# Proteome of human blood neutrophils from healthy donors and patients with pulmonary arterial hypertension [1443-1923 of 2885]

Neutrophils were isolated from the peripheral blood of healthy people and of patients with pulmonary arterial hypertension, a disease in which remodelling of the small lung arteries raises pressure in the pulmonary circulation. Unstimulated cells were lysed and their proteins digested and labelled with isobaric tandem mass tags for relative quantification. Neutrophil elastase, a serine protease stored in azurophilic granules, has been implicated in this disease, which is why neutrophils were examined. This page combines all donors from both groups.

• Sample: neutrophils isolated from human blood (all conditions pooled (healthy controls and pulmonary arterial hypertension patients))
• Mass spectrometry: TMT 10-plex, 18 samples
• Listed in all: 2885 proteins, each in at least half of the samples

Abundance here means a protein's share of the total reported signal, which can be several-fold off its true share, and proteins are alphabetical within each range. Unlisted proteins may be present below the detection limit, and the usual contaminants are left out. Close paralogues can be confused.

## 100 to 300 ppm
gene_name,protein_id,description
ABHD10,Q9NUJ1,"Palmitoyl-protein thioesterase ABHD10, mitochondrial"
ACOT13,Q9NPJ3,Acyl-coenzyme A thioesterase 13
ACTL6A,O96019,Actin-like protein 6A
ACYP1,G3V2U7,Acylphosphatase
ADGRG3,Q86Y34,Adhesion G protein-coupled receptor G3
ADPRS,Q9NX46,ADP-ribosylhydrolase ARH3
AP2S1,M0QYZ2,AP-2 complex subunit sigma
AP3B1,O00203,AP-3 complex subunit beta-1
ARHGAP15,Q53QZ3,Rho GTPase-activating protein 15
ARHGAP9,J3KPQ4,"Rho GTPase activating protein 9, isoform CRA_a"
ARHGEF11,O15085,Rho guanine nucleotide exchange factor 11
ARHGEF2,Q5VY93,Rho guanine nucleotide exchange factor 2
ARHGEF7,Q14155,Rho guanine nucleotide exchange factor 7
ARPC1A,Q92747,Actin-related protein 2/3 complex subunit 1A
BABAM2,Q9NXR7,BRISC and BRCA1-A complex member 2
BRI3BP,Q8WY22,BRI3-binding protein
BZW1,Q7L1Q6,eIF5-mimic protein 2
C2CD5,Q86YS7,C2 domain-containing protein 5
CALU,O43852,Calumenin
CAMKK2,Q96RR4,Calcium/calmodulin-dependent protein kinase kinase 2
CAPN7,Q9Y6W3,Calpain-7
CBL,P22681,E3 ubiquitin-protein ligase CBL
CBX5,P45973,Chromobox protein homolog 5
CD14,P08571,Monocyte differentiation antigen CD14
CD300A,Q9UGN4,CMRF35-like molecule 8
CD33,P20138,Myeloid cell surface antigen CD33
CD48,P09326,CD48 antigen
CD53,P19397,Leukocyte surface antigen CD53
CDK11B,P21127,Cyclin-dependent kinase 11B
CFAP20,Q9Y6A4,Cilia- and flagella-associated protein 20
CHKB,Q9Y259,Choline/ethanolamine kinase
CHP1,Q99653,Calcineurin B homologous protein 1
CLTA,P09496,Clathrin light chain A
CMTM2,Q8TAZ6,CKLF-like MARVEL transmembrane domain-containing protein 2
CNOT10,Q9H9A5,CCR4-NOT transcription complex subunit 10
CNTRL,Q7Z7A1,Centriolin
COLGALT1,Q8NBJ5,Procollagen galactosyltransferase 1
COPE,M0QXB4,"Coatomer protein complex, subunit epsilon, isoform CRA_g"
COPG2,Q9UBF2,Coatomer subunit gamma-2
COPS5,Q92905,COP9 signalosome complex subunit 5
COX5A,P20674,"Cytochrome c oxidase subunit 5A, mitochondrial"
CPOX,P36551,"Oxygen-dependent coproporphyrinogen-III oxidase, mitochondrial"
CPSF7,Q8N684,Cleavage and polyadenylation specificity factor subunit 7
CRAT,P43155,Carnitine O-acetyltransferase
CSDE1,O75534,Cold shock domain-containing protein E1
CSE1L,P55060,Exportin-2
CTSC,P53634,Dipeptidyl peptidase 1
CTSH,P09668,Pro-cathepsin H
CUL2,Q13617,Cullin-2
CUL5,Q93034,Cullin-5
CUTA,O60888,Protein CutA
CUTC,Q9NTM9,Copper homeostasis protein cutC homolog
CYB5R4,Q7L1T6,Cytochrome b5 reductase 4
DDRGK1,Q96HY6,DDRGK domain-containing protein 1
DDX23,Q9BUQ8,Probable ATP-dependent RNA helicase DDX23
DDX3X,O00571,ATP-dependent RNA helicase DDX3X
DGKZ,Q13574,Diacylglycerol kinase zeta
DHODH,Q02127,"Dihydroorotate dehydrogenase (quinone), mitochondrial"
DIAPH2,K4DI95,"Diaphanous homolog 2 (Drosophila), isoform CRA_a"
DNASE1L1,P49184,Deoxyribonuclease-1-like 1
DNM1L,O00429,Dynamin-1-like protein
DTYMK,P23919,Thymidylate kinase
DYRK1A,Q13627,Dual specificity tyrosine-phosphorylation-regulated kinase 1A
EDC4,Q6P2E9,Enhancer of mRNA-decapping protein 4
EEFSEC,P57772,Selenocysteine-specific elongation factor
EGLN1,Q9GZT9,Egl nine homolog 1
EIF2A,Q9BY44,Eukaryotic translation initiation factor 2A
EIF3E,P60228,Eukaryotic translation initiation factor 3 subunit E
EVL,Q9UI08,Ena/VASP-like protein
FAF1,Q9UNN5,FAS-associated factor 1
FAM114A2,Q9NRY5,Protein FAM114A2
FARSA,K7ER00,Phenylalanine--tRNA ligase alpha subunit
FCAR,P24071,Immunoglobulin alpha Fc receptor
FCHO2,J3KNW0,FCH domain only protein 2
FEN1,P39748,Flap endonuclease 1
FGL2,Q14314,Fibroleukin
FMR1,Q06787,Fragile X messenger ribonucleoprotein 1
GAPVD1,Q14C86,GTPase-activating protein and VPS9 domain-containing protein 1
GAR1,Q9NY12,H/ACA ribonucleoprotein complex subunit 1
GFPT1,Q06210,Glutamine--fructose-6-phosphate aminotransferase [isomerizing] 1
GGPS1,O95749,Geranylgeranyl pyrophosphate synthase
GLTP,Q9NZD2,Glycolipid transfer protein
GNG2,G3V2N0,Guanine nucleotide-binding protein subunit gamma
GOLGA3,Q08378,Golgin subfamily A member 3
GORASP2,Q9H8Y8,Golgi reassembly-stacking protein 2
HM13,Q8TCT9,Signal peptide peptidase
HMGB3,O15347,High mobility group protein B3
HNRNPH3,P31942,Heterogeneous nuclear ribonucleoprotein H3
HNRPLL,D6W592,Heterogeneous nuclear ribonucleoprotein L-like
HSD17B12,Q53GQ0,Very-long-chain 3-oxoacyl-CoA reductase
IDUA,P35475,Alpha-L-iduronidase
IGHG2,P01859,Immunoglobulin heavy constant gamma 2
IGLL5,B9A064,Immunoglobulin lambda-like polypeptide 5
IL1RN,P18510,Interleukin-1 receptor antagonist protein
INHBA,P08476,Inhibin beta A chain
IPO5,O00410,Importin-5
IST1,P53990,IST1 homolog
ITGB1,P05556,Integrin beta-1
ITPRIP,Q8IWB1,"Inositol 1,4,5-trisphosphate receptor-interacting protein"
KIF1B,O60333,Kinesin-like protein KIF1B
KPNA3,O00505,Importin subunit alpha-4
LAMTOR1,Q6IAA8,Ragulator complex protein LAMTOR1
LILRA2,Q8N149,Leukocyte immunoglobulin-like receptor subfamily A member 2
LNPEP,Q9UIQ6,Leucyl-cystinyl aminopeptidase
LRRC47,Q8N1G4,Leucine-rich repeat-containing protein 47
LSM8,O95777,U6 snRNA-associated Sm-like protein LSm8
MAP7D1,Q3KQU3,MAP7 domain-containing protein 1
MAPK3,P27361,Mitogen-activated protein kinase 3
MARCKS,P29966,Myristoylated alanine-rich C-kinase substrate
MCTS1,Q9ULC4,Malignant T-cell-amplified sequence 1
MRE11,P49959,Double-strand break repair protein MRE11
MTA2,O94776,Metastasis-associated protein MTA2
MTARC1,Q5VT66,Mitochondrial amidoxime-reducing component 1
MTDH,Q86UE4,Protein LYRIC
NACA,E9PAV3,"Nascent polypeptide-associated complex subunit alpha, muscle-specific form"
NADK2,Q4G0N4,"NAD kinase 2, mitochondrial"
NCSTN,Q92542,Nicastrin
NDST1,P52848,Bifunctional heparan sulfate N-deacetylase/N-sulfotransferase 1
NDUFS1,P28331,"NADH-ubiquinone oxidoreductase 75 kDa subunit, mitochondrial"
NEDD4,P46934,E3 ubiquitin-protein ligase NEDD4
NMNAT1,Q9HAN9,Nicotinamide/nicotinic acid mononucleotide adenylyltransferase 1
NMT1,P30419,Glycylpeptide N-tetradecanoyltransferase 1
NONO,Q15233,Non-POU domain-containing octamer-binding protein
NPEPL1,Q8NDH3,Probable aminopeptidase NPEPL1
NUDT16,Q96DE0,U8 snoRNA-decapping enzyme
NUMB,P49757,Protein numb homolog
NUP210,Q8TEM1,Nuclear pore membrane glycoprotein 210
NUP54,Q7Z3B4,Nucleoporin p54
NUP62,P37198,Nuclear pore glycoprotein p62
NUP93,H3BVG0,Nuclear pore complex protein Nup93
OXR1,Q8N573,Oxidation resistance protein 1
PABPC4,Q13310,Polyadenylate-binding protein 4
PAPOLA,P51003,Poly(A) polymerase alpha
PAPSS2,O95340,Bifunctional 3'-phosphoadenosine 5'-phosphosulfate synthase 2
PARVG,Q9HBI0,Gamma-parvin
PDCD4,Q53EL6,Programmed cell death protein 4
PDE4D,Q08499,"3',5'-cyclic-AMP phosphodiesterase 4D"
PDIA5,Q14554,Protein disulfide-isomerase A5
PDLIM5,Q96HC4,PDZ and LIM domain protein 5
PDLIM7,Q9NR12,PDZ and LIM domain protein 7
PEPD,P12955,Xaa-Pro dipeptidase
PFDN1,O60925,Prefoldin subunit 1
PFDN2,Q9UHV9,Prefoldin subunit 2
PIP4K2C,Q8TBX8,Phosphatidylinositol 5-phosphate 4-kinase type-2 gamma
PNKP,Q96T60,Bifunctional polynucleotide phosphatase/kinase
PNPO,Q9NVS9,Pyridoxine-5'-phosphate oxidase
POFUT1,Q9H488,GDP-fucose protein O-fucosyltransferase 1
PPID,Q08752,Peptidyl-prolyl cis-trans isomerase D
PPIH,O43447,Peptidyl-prolyl cis-trans isomerase H
PPP1R18,G8JLJ4,Phostensin
PPWD1,Q96BP3,Peptidylprolyl isomerase domain and WD repeat-containing protein 1
PRKAG1,P54619,5'-AMP-activated protein kinase subunit gamma-1
PSAT1,Q9Y617,Phosphoserine aminotransferase
PSMB6,P28072,Proteasome subunit beta type-6
PSMD8,P48556,26S proteasome non-ATPase regulatory subunit 8
PTK2B,Q14289,Protein-tyrosine kinase 2-beta
PTRHD1,Q6GMV3,Putative peptidyl-tRNA hydrolase PTRHD1
RAB1A,P62820,Ras-related protein Rab-1A
RAB22A,Q9UL26,Ras-related protein Rab-22A
RAC2,P15153,Ras-related C3 botulinum toxin substrate 2
RAD21,O60216,Double-strand-break repair protein rad21 homolog
RANGAP1,P46060,Ran GTPase-activating protein 1
RARS1,P54136,"Arginine--tRNA ligase, cytoplasmic"
RASA2,Q15283,Ras GTPase-activating protein 2
RASSF5,Q8WWW0,Ras association domain-containing protein 5
RBPJ,Q06330,Recombining binding protein suppressor of hairless
RELA,Q04206,Transcription factor p65
RENBP,P51606,N-acylglucosamine 2-epimerase
RNASET2,O00584,Ribonuclease T2
RNPS1,Q15287,RNA-binding protein with serine-rich domain 1
RPL14,P50914,Large ribosomal subunit protein eL14
RPL21,P46778,Large ribosomal subunit protein eL21
RPL4,P36578,Large ribosomal subunit protein uL4
RPLP2,P05387,Large ribosomal subunit protein P2
RPS10,F6U211,40S ribosomal protein S10
RPS14,P62263,Small ribosomal subunit protein uS11
RPS21,P63220,Small ribosomal subunit protein eS21
RPS8,P62241,Small ribosomal subunit protein eS8
RUFY1,Q96T51,RUN and FYVE domain-containing protein 1
SAFB,Q15424,Scaffold attachment factor B1
SCFD1,Q8WVM8,Sec1 family domain-containing protein 1
SCRN2,J3QL71,Secernin-2
SDCBP,G5EA09,"Syndecan binding protein (Syntenin), isoform CRA_a"
SEC13,P55735,Protein SEC13 homolog
SEL1L,Q9UBV2,Protein sel-1 homolog 1
SERPINA3,G3V5I3,Alpha-1-antichymotrypsin
SERPINB9,P50453,Serpin B9
SF3B6,Q9Y3B4,Splicing factor 3B subunit 6
SH3GL1,Q99961,Endophilin-A2
SIRPB1,Q5TFQ8,Signal-regulatory protein beta-1 isoform 3
SLC44A1,Q8WWI5,Choline transporter-like protein 1
SMARCA4,Q9HBD4,SMARCA4 isoform 2
SMS,P52788,Spermine synthase
SNRNP40,Q96DI7,U5 small nuclear ribonucleoprotein 40 kDa protein
SNRPA1,P09661,U2 small nuclear ribonucleoprotein A'
SNRPB2,P08579,U2 small nuclear ribonucleoprotein B''
SNX6,Q9UNH7,Sorting nexin-6
SPI1,P17947,Transcription factor PU.1
SPTLC1,O15269,Serine palmitoyltransferase 1
SRI,P30626,Sorcin
SRP68,Q9UHB9,Signal recognition particle subunit SRP68
SRPRA,P08240,Signal recognition particle receptor subunit alpha
SRSF7,Q16629,Serine/arginine-rich splicing factor 7
SSBP1,Q04837,"Single-stranded DNA-binding protein, mitochondrial"
TAOK1,Q7L7X3,Serine/threonine-protein kinase TAO1
TATDN1,E5RG17,Putative deoxyribonuclease TATDN1
TBK1,Q9UHD2,Serine/threonine-protein kinase TBK1
TCEAL3,Q969E4,Transcription elongation factor A protein-like 3
TECPR1,Q7Z6L1,Tectonin beta-propeller repeat-containing protein 1
TIMP2,P16035,Metalloproteinase inhibitor 2
TM9SF1,E9PSI1,Transmembrane 9 superfamily member 1
TOLLIP,Q9H0E2,Toll-interacting protein
TOR1A,O14656,Torsin-1A
TP53I3,Q53FA7,Quinone oxidoreductase PIG3
TRA2B,P62995,Transformer-2 protein homolog beta
TRAPPC11,Q7Z392,Trafficking protein particle complex subunit 11
TRIM28,Q13263,Transcription intermediary factor 1-beta
TUBGCP3,Q96CW5,Gamma-tubulin complex component 3
U2AF2,P26368,Splicing factor U2AF 65 kDa subunit
UBE2K,P61086,Ubiquitin-conjugating enzyme E2 K
UFC1,Q9Y3C8,Ubiquitin-fold modifier-conjugating enzyme 1
USP8,P40818,Ubiquitin carboxyl-terminal hydrolase 8
USP9X,Q93008,Ubiquitin carboxyl-terminal hydrolase 9X
VAMP7,P51809,Vesicle-associated membrane protein 7
VPS13A,Q96RL7,Intermembrane lipid transfer protein VPS13A
VPS13C,Q709C8,Intermembrane lipid transfer protein VPS13C
VPS18,Q9P253,Vacuolar protein sorting-associated protein 18 homolog
VPS36,Q86VN1,Vacuolar protein-sorting-associated protein 36
WASHC2A,Q641Q2,WASH complex subunit 2A
WDR26,Q9H7D7,WD repeat-containing protein 26
XYLB,O75191,Xylulose kinase
YTHDF3,Q7Z739,YTH domain-containing family protein 3
ZYX,Q15942,Zyxin

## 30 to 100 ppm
gene,accession,name
A2M,P01023,Alpha-2-macroglobulin
ABCD3,E7EUE1,ATP-binding cassette sub-family D member 3
ACAA1,P09110,"3-ketoacyl-CoA thiolase, peroxisomal"
ACADS,P16219,"Short-chain specific acyl-CoA dehydrogenase, mitochondrial"
ACBD3,Q9H3P7,Golgi resident protein GCP60
ACTG1,K7EM38,"Actin, cytoplasmic 2, N-terminally processed"
ACTR1B,P42025,Beta-centractin
ADD3,Q9UEY8,Gamma-adducin
AGA,P20933,N(4)-(beta-N-acetylglucosaminyl)-L-asparaginase
AIP,O00170,AH receptor-interacting protein
ANKFY1,Q9P2R3,Rabankyrin-5
ANKRD22,Q5VYY1,Ankyrin repeat domain-containing protein 22
ANO10,Q9NW15,Anoctamin-10
AP1S2,P56377,AP-1 complex subunit sigma-2
APRT,P07741,Adenine phosphoribosyltransferase
ARF4,P18085,ADP-ribosylation factor 4
ARHGAP27,Q6ZUM4,Rho GTPase-activating protein 27
ASRGL1,Q7L266,Isoaspartyl peptidase/L-asparaginase
ATP6V1D,Q9Y5K8,V-type proton ATPase subunit D
ATXN2L,Q8WWM7,Ataxin-2-like protein
BAZ1B,Q9UIG0,Tyrosine-protein kinase BAZ1B
BCAS2,O75934,Pre-mRNA-splicing factor SPF27
BCAS3,Q9H6U6,BCAS3 microtubule associated cell migration factor
BCL2L2,Q92843,Bcl-2-like protein 2
BECN1,Q14457,Beclin-1
BID,P55957,BH3-interacting domain death agonist
BPGM,P07738,Bisphosphoglycerate mutase
BRK1,Q8WUW1,Protein BRICK1
BTK,Q06187,Tyrosine-protein kinase BTK
C5AR1,P21730,C5a anaphylatoxin chemotactic receptor 1
C5orf24,Q7Z6I8,UPF0461 protein C5orf24
CAPZA2,P47755,F-actin-capping protein subunit alpha-2
CASP3,P42574,Caspase-3
CBFB,Q13951,Core-binding factor subunit beta
CCS,O14618,Copper chaperone for superoxide dismutase
CD55,B1AP13,Complement decay-accelerating factor
CDK5RAP3,Q96JB5,CDK5 regulatory subunit-associated protein 3
CDKN2AIP,Q9NXV6,CDKN2A-interacting protein
CNOT2,Q9NZN8,CCR4-NOT transcription complex subunit 2
COMT,P21964,Catechol O-methyltransferase
COPS4,D6RFN0,COP9 signalosome complex subunit 4
COPS6,Q7L5N1,COP9 signalosome complex subunit 6
COPS7B,Q9H9Q2,COP9 signalosome complex subunit 7b
COX5B,P10606,"Cytochrome c oxidase subunit 5B, mitochondrial"
CPSF1,Q10570,Cleavage and polyadenylation specificity factor subunit 1
CPT1A,P50416,"Carnitine O-palmitoyltransferase 1, liver isoform"
CRACR2A,Q9BSW2,EF-hand calcium-binding domain-containing protein 4B
CRKL,P46109,Crk-like protein
CYBRD1,Q53TN4,Plasma membrane ascorbate-dependent reductase CYBRD1
CYC1,P08574,"Cytochrome c1, heme protein, mitochondrial"
DCTN3,O75935,Dynactin subunit 3
DCTPP1,Q9H773,dCTP pyrophosphatase 1
DDAH2,O95865,Putative hydrolase DDAH2
DDT,B5MC82,D-dopachrome decarboxylase
DDX5,J3KTA4,Probable ATP-dependent RNA helicase DDX5
DERA,Q9Y315,Deoxyribose-phosphate aldolase
DIDO1,Q9BTC0,Death-inducer obliterator 1
DLGAP4,Q9Y2H0,Disks large-associated protein 4
DTX3L,Q8TDB6,E3 ubiquitin-protein ligase DTX3L
DUSP23,Q9BVJ7,Dual specificity protein phosphatase 23
EIF4B,E7EX17,Eukaryotic translation initiation factor 4B
ELAVL1,Q15717,ELAV-like protein 1
EML3,B7WPE2,"Echinoderm microtubule associated protein like 3, isoform CRA_e"
ERH,P84090,Enhancer of rudimentary homolog
ETFA,P13804,"Electron transfer flavoprotein subunit alpha, mitochondrial"
EVI2B,P34910,Protein EVI2B
EXOSC2,Q13868,Exosome complex component RRP4
F8W031,F8W031,DUF3456 domain-containing protein
FAM107B,Q9H098,Protein FAM107B
FCER1G,P30273,High affinity immunoglobulin epsilon receptor subunit gamma
FGA,P02671,Fibrinogen alpha chain
FGB,P02675,Fibrinogen beta chain
FGD4,F8VWL3,"FYVE, RhoGEF and PH domain-containing protein 4"
FGG,C9JC84,Fibrinogen gamma chain
GALE,Q14376,UDP-glucose 4-epimerase
GALNT2,Q10471,Polypeptide N-acetylgalactosaminyltransferase 2
GBP5,Q96PP8,Guanylate-binding protein 5
GC,P02774,Vitamin D-binding protein
GCLC,P48506,Glutamate--cysteine ligase catalytic subunit
GFUS,Q13630,GDP-L-fucose synthase
GOLGA7,Q7Z5G4,Golgin subfamily A member 7
GOLGB1,Q14789,Golgin subfamily B member 1
GSDMD,G3V1A6,"Gasdermin domain containing 1, isoform CRA_d"
H2AC4,P04908,Histone H2A type 1-B/E
HBA1,P69905,Hemoglobin subunit alpha
HMBS,P08397,Porphobilinogen deaminase
IFT27,Q9BW83,Intraflagellar transport protein 27 homolog
IL18R1,Q13478,Interleukin-18 receptor 1
INTS3,Q68E01,Integrator complex subunit 3
IPCEF1,Q8WWN9,Interactor protein for cytohesin exchange factors 1
IRAG2,Q12912,"Inositol 1,4,5-triphosphate receptor associated 2"
KBTBD11,O94819,Kelch repeat and BTB domain-containing protein 11
KDM1A,F6S0T5,Lysine-specific histone demethylase 1A
KIAA0513,O60268,Uncharacterized protein KIAA0513
KYAT3,Q6YP21,Kynurenine--oxoglutarate transaminase 3
LACTB2,Q53H82,Endoribonuclease LACTB2
LARP1,Q6PKG0,La-related protein 1
LIG3,P49916,DNA ligase 3
LSM6,P62312,U6 snRNA-associated Sm-like protein LSm6
LYPLA2,O95372,Acyl-protein thioesterase 2
LYPLAL1,Q5VWZ2,Lysophospholipase-like protein 1
MAD1L1,Q9Y6D9,Mitotic spindle assembly checkpoint protein MAD1
MAP4K4,G5E948,Mitogen-activated protein kinase kinase kinase kinase 4
MAPK10,P53779,Mitogen-activated protein kinase 10
MAPRE2,Q15555,Microtubule-associated protein RP/EB family member 2
MEAK7,Q6P9B6,MTOR-associated protein MEAK7
MECP2,P51608,Methyl-CpG-binding protein 2
MEFV,O15553,Pyrin
MEMO1,Q9Y316,Protein MEMO1
MICU1,F6XEV2,"Calcium uptake protein 1, mitochondrial"
MIEN1,Q9BRT3,Migration and invasion enhancer 1
MOB3A,Q96BX8,MOB kinase activator 3A
MOB4,Q9Y3A3,MOB-like protein phocein
MPG,P29372,DNA-3-methyladenine glycosylase
NAA10,P41227,N-alpha-acetyltransferase 10
NCEH1,Q6PIU2,Neutral cholesterol ester hydrolase 1
NDUFA4,O00483,Cytochrome c oxidase subunit NDUFA4
NDUFA6,P56556,NADH dehydrogenase [ubiquinone] 1 alpha subcomplex subunit 6
NDUFA9,Q16795,"NADH dehydrogenase [ubiquinone] 1 alpha subcomplex subunit 9, mitochondrial"
NDUFB10,O96000,NADH dehydrogenase [ubiquinone] 1 beta subcomplex subunit 10
NDUFB9,Q9Y6M9,NADH dehydrogenase [ubiquinone] 1 beta subcomplex subunit 9
NELFA,H0Y3X6,Protein NELFA
NFKB2,Q00653,Nuclear factor NF-kappa-B p100 subunit
NHP2L1,B1AHD1,NHP2-like protein 1
NIN,Q8N4C6,Ninein
NOMO3,J3KN36,Nodal modulator 3
NOP58,Q9Y2X3,Nucleolar protein 58
NSMCE3,Q96MG7,Non-structural maintenance of chromosomes element 3 homolog
NUP85,Q9BW27,Nuclear pore complex protein Nup85
NUTF2,P61970,Nuclear transport factor 2
NXF1,Q9UBU9,Nuclear RNA export factor 1
OSBPL11,Q9BXB4,Oxysterol-binding protein-related protein 11
OSBPL2,Q9H1P3,Oxysterol-binding protein-related protein 2
OSBPL9,J3KPA3,Oxysterol-binding protein
OXCT1,P55809,"Succinyl-CoA:3-ketoacid coenzyme A transferase 1, mitochondrial"
PARP10,E9PNI7,Poly [ADP-ribose] polymerase
PARP12,Q9H0J9,Protein mono-ADP-ribosyltransferase PARP12
PBRM1,Q86U86,Protein polybromo-1
PBXIP1,Q96AQ6,Pre-B-cell leukemia transcription factor-interacting protein 1
PCBD1,P61457,Pterin-4-alpha-carbinolamine dehydratase
PCYOX1L,Q8NBM8,Prenylcysteine oxidase 1-like
PDHA1,P08559,"Pyruvate dehydrogenase E1 component subunit alpha, somatic form, mitochondrial"
PEAK3,Q6ZS72,Protein PEAK3
PFDN5,Q99471,Prefoldin subunit 5
PFKFB4,Q16877,"6-phosphofructo-2-kinase/fructose-2,6-bisphosphatase 4"
PGK2,P07205,Phosphoglycerate kinase 2
PGM2L1,Q6PCE3,"Glucose 1,6-bisphosphate synthase"
PIGS,Q96S52,GPI-anchor transamidase component PIGS
PIGT,Q969N2,GPI-anchor transamidase component PIGT
PLAU,P00749,Urokinase-type plasminogen activator
PLCD1,P51178,"1-phosphatidylinositol 4,5-bisphosphate phosphodiesterase delta-1"
POLR2E,P19388,"DNA-directed RNA polymerases I, II, and III subunit RPABC1"
PPAT,Q06203,Amidophosphoribosyltransferase
PPIF,P30405,"Peptidyl-prolyl cis-trans isomerase F, mitochondrial"
PPM1F,P49593,Protein phosphatase 1F
PPP1R2,P41236,Protein phosphatase inhibitor 2
PPP1R9B,Q96SB3,Neurabin-2
PPP2CB,P62714,Serine/threonine-protein phosphatase 2A catalytic subunit beta isoform
PPP3CB,P16298,Serine/threonine-protein phosphatase 2B catalytic subunit beta isoform
PRPF38B,Q5VTL8,Pre-mRNA-splicing factor 38B
PRPF4,O43172,U4/U6 small nuclear ribonucleoprotein Prp4
PSMA2,P25787,Proteasome subunit alpha type-2
PTGES2,Q9H7Z7,Prostaglandin E synthase 2
PTGES3,Q15185,Prostaglandin E synthase 3
PURA,Q00577,Transcriptional activator protein Pur-alpha
RAB3GAP2,Q9H2M9,Rab3 GTPase-activating protein non-catalytic subunit
RAB8B,Q92930,Ras-related protein Rab-8B
RAC1,P63000,Ras-related C3 botulinum toxin substrate 1
RALGAPA2,Q2PPJ7,Ral GTPase-activating protein subunit alpha-2
RAP1GAP2,Q684P5,Rap1 GTPase-activating protein 2
RASGRP2,Q7LDG7,RAS guanyl-releasing protein 2
RBBP5,Q15291,Retinoblastoma-binding protein 5
RBCK1,Q9BYM8,RanBP-type and C3HC4-type zinc finger-containing protein 1
RBM8A,Q9Y5S9,RNA-binding protein 8A
RBMS1,B4DN88,"RNA-binding motif, single-stranded-interacting protein 1"
RDH14,Q9HBH5,Retinol dehydrogenase 14
RGS14,O43566,Regulator of G-protein signaling 14
RGS19,P49795,Regulator of G-protein signaling 19
RHOG,P84095,Rho-related GTP-binding protein RhoG
RIN3,Q8TB24,Ras and Rab interactor 3
RPL11,P62913,Large ribosomal subunit protein uL5
RPL17,P18621,Large ribosomal subunit protein uL22
RPL35,P42766,Large ribosomal subunit protein uL29
RPS2,P15880,Small ribosomal subunit protein uS5
RTN3,O95197,Reticulon-3
SASH3,O75995,SAM and SH3 domain-containing protein 3
SCCPDH,Q8NBX0,Saccharopine dehydrogenase-like oxidoreductase
SDF2L1,Q9HCN8,Stromal cell-derived factor 2-like protein 1
SEC23B,Q15437,Protein transport protein Sec23B
SEC23IP,Q9Y6Y8,SEC23-interacting protein
SEC61A1,B4DR61,Protein transport protein Sec61 subunit alpha isoform 1
SEC62,Q99442,Translocation protein SEC62
SEH1L,Q96EE3,Nucleoporin SEH1
SEPHS2,J3KR58,"Selenide, water dikinase 2"
SGTB,Q96EQ0,Small glutamine-rich tetratricopeptide repeat-containing protein beta
SH3GLB2,Q9NR46,Endophilin-B2
SHOC2,Q9UQ13,Leucine-rich repeat protein SHOC-2
SIN3A,Q96ST3,Paired amphipathic helix protein Sin3a
SLC44A2,Q8IWA5,Choline transporter-like protein 2
SNX18,Q96RF0,Sorting nexin-18
SPN,P16150,Leukosialin
SRGAP2,O75044,SLIT-ROBO Rho GTPase-activating protein 2
SRP54,P61011,Signal recognition particle subunit SRP54
SRPK1,Q96SB4,SRSF protein kinase 1
SRPRB,Q9Y5M8,Signal recognition particle receptor subunit beta
SRSF2,Q01130,Serine/arginine-rich splicing factor 2
STBD1,O95210,Starch-binding domain-containing protein 1
STX4,Q12846,Syntaxin-4
SUCLA2,Q9P2R7,"Succinate--CoA ligase [ADP-forming] subunit beta, mitochondrial"
SULT1A1,P50225,Sulfotransferase 1A1
SUMO1,B8ZZN6,Small ubiquitin-related modifier 1
TARM1,B6A8C7,"T-cell-interacting, activating receptor on myeloid cells protein 1"
TBC1D22A,Q8WUA7,TBC1 domain family member 22A
TBC1D24,Q9ULP9,TBC1 domain family member 24
TBC1D2B,Q9UPU7,TBC1 domain family member 2B
TBCB,Q99426,Tubulin-folding cofactor B
TCERG1,O14776,Transcription elongation regulator 1
TFG,Q92734,Protein TFG
TGOLN2,O43493,Trans-Golgi network integral membrane protein 2
TIA1,P31483,Cytotoxic granule associated RNA binding protein TIA1
TIAL1,Q01085,Nucleolysin TIAR
TM9SF2,Q99805,Transmembrane 9 superfamily member 2
TMED5,Q9Y3A6,Transmembrane emp24 domain-containing protein 5
TNFAIP2,Q03169,Tumor necrosis factor alpha-induced protein 2
TNPO1,Q92973,Transportin-1
TRAF3IP3,Q9Y228,TRAF3-interacting JNK-activating modulator
TRAPPC14,Q8WVR3,Trafficking protein particle complex subunit 14
TRAPPC3,O43617,Trafficking protein particle complex subunit 3
TREM1,K7EKM5,"Triggering receptor expressed on myeloid cells 1, isoform CRA_b"
TRPV2,Q9Y5S1,Transient receptor potential cation channel subfamily V member 2
TST,Q16762,Thiosulfate sulfurtransferase
U2SURP,O15042,U2 snRNP-associated SURP motif-containing protein
UBA5,Q9GZZ9,Ubiquitin-like modifier-activating enzyme 5
UBE2H,P62256,Ubiquitin-conjugating enzyme E2 H
UBTF,P17480,Nucleolar transcription factor 1
UEVLD,Q8IX04,Ubiquitin-conjugating enzyme E2 variant 3
UFL1,O94874,E3 UFM1-protein ligase 1
UNC45A,Q9H3U1,Protein unc-45 homolog A
VPS11,Q9H270,Vacuolar protein sorting-associated protein 11 homolog
VRK1,Q99986,Serine/threonine-protein kinase VRK1
VSTM1,Q6UX27,V-set and transmembrane domain-containing protein 1
WASHC4,Q2M389,WASH complex subunit 4
WDFY3,Q8IZQ1,WD repeat and FYVE domain-containing protein 3
WDR48,Q8TAF3,WD repeat-containing protein 48
WDR82,Q6UXN9,WD repeat-containing protein 82
WDR91,A4D1P6,WD repeat-containing protein 91
XRCC1,P18887,DNA repair protein XRCC1
ZNF22,P17026,Zinc finger protein 22